**Probable pectate lyase 8 (At3g07010) in Arabidopsis thaliana**

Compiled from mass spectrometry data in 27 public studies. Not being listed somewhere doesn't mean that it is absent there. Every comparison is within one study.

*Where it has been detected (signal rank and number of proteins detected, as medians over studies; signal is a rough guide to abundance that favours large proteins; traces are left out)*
* leaf trichomes  no. 640 of 940 (1 study)
* shoot  no. 1700 of 5200 (4 studies, 850 to 2600)
* seed  no. 2600 of 7800 (1 study)
* seedling  no. 2200 of 5400 (7 studies, 1500 to 4000)
* leaf epidermis (Arabidopsis thaliana with Fusarium graminearum)  no. 2400 of 3600 (1 study)
* root  no. 3600 of 7100 (2 studies, 3300 to 3800)
* whole plant  no. 3900 of 7300 (2 studies, 2900 to 4900)

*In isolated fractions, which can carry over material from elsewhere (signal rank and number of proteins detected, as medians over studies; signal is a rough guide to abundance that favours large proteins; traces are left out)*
* rosette, apoplast  no. 110 of 820 (1 study)
* leaf, cell wall  no. 230 of 2300 (1 study)
* inflorescence, nuclei-enriched extract  no. 580 of 3200 (1 study)
* leaf nuclei, nuclear extract  no. 430 of 1600 (1 study)

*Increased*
* 6-day-old Arabidopsis thaliana gun1-102 mutant seedlings | lincomycin vs untreated, in gun1-102 mutant | 1.9x (n=3)
* Arabidopsis thaliana plants | nitrogen starvation vs control with nitrogen, in atg5 knockout | 2.2x (n=4)

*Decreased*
* apoplastic cell wall-associated proteins extracted with CaCl2 from rosettes of Arabidopsis thaliana accession Col-0 | cold acclimation vs non-acclimated | 2.2x (n=4)
* seeds of Arabidopsis thaliana accession Cvi-0 | imbibed (48 h) vs after-ripened seeds, monosomal fraction | 2.4x (n=3)
* seedlings of Arabidopsis thaliana Col-0 | 150 mM NaCl for 2 days vs untreated, in Col-0 | 2.2x (n=3)

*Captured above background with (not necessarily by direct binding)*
* anti-GFP pull-downs from nuclear extracts of induced inflorescences of Arabidopsis thaliana pSPL:SPL-GFP pAP1:AP1-GR ap1 cal plants at 9 days after induction vs nuclear extracts of induced inflorescences of Arabidopsis thaliana pSPL:SPL-GFP pAP1:AP1-GR ap1 cal plants at 9 days after induction | SPL-GFP anti-GFP pull-down vs input | 3.6x (n=4)
* pull-downs from leaves of four-week-old Arabidopsis thaliana plants 24 h after inoculation with Pseudomonas syringae pv. maculicola ES4326 | K48-linked tetraubiquitin pull-down vs monoubiquitin | 3.1x (n=3)
* pull-downs from leaves of four-week-old Arabidopsis thaliana plants 24 h after inoculation with Pseudomonas syringae pv. maculicola ES4326 | M1-linked tetraubiquitin pull-down vs monoubiquitin | 5.7x (n=3)
* pull-downs from leaves of four-week-old Arabidopsis thaliana plants 24 h after spraying with 0.5 mM salicylic acid | K48-linked tetraubiquitin pull-down vs monoubiquitin | 2.3x (n=3)
* pull-downs from leaves of four-week-old Arabidopsis thaliana plants 24 h after spraying with 0.5 mM salicylic acid | M1-linked tetraubiquitin pull-down vs monoubiquitin | 4.8x (n=3)
* anti-GFP pull-downs from leaves of adult Arabidopsis thaliana plants inoculated with Pseudomonas syringae pv. tomato DC3000 (HopZ1a) | YFP-RH3 pull-down vs untransformed control, Pst DC3000 (HopZ1a) inoculated | quantified only in RH3 HopZ1a (n=3)
* AtGRP7 RNA-bait pull-downs from nuclear protein extract of Arabidopsis thaliana seedlings vs empty-bead pull-downs from nuclear protein extract of Arabidopsis thaliana seedlings | AtGRP7 RNA bait pull-down vs empty beads | 3.2x (n=4)
* streptavidin pull-downs from 10-day-old Arabidopsis thaliana seedlings | PININ-TurboID vs TurboID-YFP control | 4.3x (n=3)